Os06g0664300 (Os06g0664300 protein), Oryza sativa

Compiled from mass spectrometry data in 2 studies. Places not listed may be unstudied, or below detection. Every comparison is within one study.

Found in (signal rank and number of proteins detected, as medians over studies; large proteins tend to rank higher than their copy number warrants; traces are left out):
  leaf: no. 1900 of 7000 (2 studies, 1800 to 2000)
  seed: no. 3000 of 6000 (1 study)

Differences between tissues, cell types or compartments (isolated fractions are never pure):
  seed vs leaf, in Oryza sativa: 2.1-fold lower (n=3)